Ovis aries JEQ12_004197 (Vimentin) [A0A6P3EK74]

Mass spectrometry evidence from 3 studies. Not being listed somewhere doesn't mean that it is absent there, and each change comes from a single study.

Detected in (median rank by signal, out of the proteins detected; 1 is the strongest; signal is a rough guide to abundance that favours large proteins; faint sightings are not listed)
• lymphatic muscle cells [#1 of 770 (1 study)]
• liver [#140 of 4800 (1 study)]

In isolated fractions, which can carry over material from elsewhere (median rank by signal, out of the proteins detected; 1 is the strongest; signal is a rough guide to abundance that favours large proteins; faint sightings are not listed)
• amniotic epithelial cells, culture medium [#12 of 2400 (1 study)]
• amniotic epithelial cells, microvesicle-depleted culture medium [#27 of 2100 (1 study)]